**Ovis aries JEQ12_002743 Voltage-gated delayed rectifier potassium channel KCNH4**

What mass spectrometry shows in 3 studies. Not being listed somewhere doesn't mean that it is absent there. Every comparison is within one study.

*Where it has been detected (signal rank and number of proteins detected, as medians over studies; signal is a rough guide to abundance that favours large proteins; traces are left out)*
- lymphatic muscle cells; rank 380 of 770 (1 study)
- liver; rank 1100 of 4800 (1 study)

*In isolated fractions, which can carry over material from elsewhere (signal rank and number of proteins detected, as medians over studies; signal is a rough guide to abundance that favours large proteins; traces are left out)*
- amniotic epithelial cells, culture medium; rank 350 of 2400 (1 study)
- amniotic epithelial cells, microvesicle-depleted culture medium; rank 500 of 2100 (1 study)